# COS8 (Protein COS8), Saccharomyces cerevisiae [P38723]

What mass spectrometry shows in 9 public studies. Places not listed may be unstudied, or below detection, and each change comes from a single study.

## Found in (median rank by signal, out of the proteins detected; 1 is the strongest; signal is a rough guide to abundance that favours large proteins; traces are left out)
- cultured cells [#2600 of 4000 (6 studies, 2100 to 2800)]

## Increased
- wild-type Saccharomyces cerevisiae cells grown in SCD medium; tunicamycin (4 h) vs untreated: 5-fold (n=4)
- wild-type Saccharomyces cerevisiae cells grown in SCD medium; rpn4 deletion vs wild type, both untreated: 1.8-fold (n=4)
- wild-type Saccharomyces cerevisiae cells grown in SCD medium; tunicamycin (4 h) vs untreated, in rpn4 deletion cells: 2.6-fold (n=4)
- Saccharomyces cerevisiae cells; 37 °C for 60 min vs 25 °C, wild type: 4.9-fold (n=3)
- whole-cell homogenate of Saccharomyces cerevisiae (strain SSY122) cells grown in SCD medium; 2 ug/ml tunicamycin (3 h) vs untreated: quantified only in tunicamycin (n=3)

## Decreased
- Saccharomyces cerevisiae anchor-away strain cells; Hsf1 depletion with Msn2/Msn4 deletion vs control strain, at 37 °C for 30 min: 2.5-fold (n=3)